Title: Rattus norvegicus Wdr45, WD repeat domain phosphoinositide-interacting protein 4

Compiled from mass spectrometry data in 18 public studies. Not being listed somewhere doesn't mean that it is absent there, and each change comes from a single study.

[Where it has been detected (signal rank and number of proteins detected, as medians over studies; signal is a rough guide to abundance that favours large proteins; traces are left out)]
* medial prefrontal cortex [no. 2300 of 4500 (1 study)]
* frontal cortex [no. 2600 of 5800 (2 studies, 2200 to 3000)]
* hippocampus [no. 2800 of 6400 (4 studies, 2700 to 4500)]
* lateral septum [no. 2200 of 3800 (1 study)]
* PC12 cells [no. 2300 of 3900 (1 study)]
* primitive heart tube [no. 3400 of 7100 (1 study)]
* cultured neuronal cells [no. 3300 of 6300 (1 study)]
* trigeminal ganglion [no. 3200 of 4800 (1 study)]
* INS-1E cells [no. 4900 of 10000 (1 study)]
* heart primordium [no. 4100 of 7200 (1 study)]
* nucleus accumbens [no. 3800 of 5900 (2 studies, 2900 to 4600)]
* spinal cord [no. 4100 of 6200 (3 studies, 3000 to 4200)]
* neurointermediate lobe of pituitary [no. 4500 of 7000 (1 study)]

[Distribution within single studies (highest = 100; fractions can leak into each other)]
* fractions of INS-1E cells: cytoplasm 100, whole 43, nucleus 9, membranes 8

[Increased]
* 3 days of differentiation vs undifferentiated myoblasts, in membrane-enriched fraction of rat L6 myoblast cell line differentiated into myotubes: 1.3× (n=3)
* 7-day myotubes vs undifferentiated myoblasts, in membrane-enriched fraction of rat L6 myoblast cell line differentiated into myotubes: 2.1× (n=3)

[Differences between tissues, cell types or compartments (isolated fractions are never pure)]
* cytoplasm vs total lysate, in Rattus norvegicus INS-1E cells: 1.8× higher (n=3)
* membrane fraction vs total lysate, in Rattus norvegicus INS-1E cells: 6.1× lower (n=3)
* nucleus vs total lysate, in Rattus norvegicus INS-1E cells: 4.8× lower (n=3)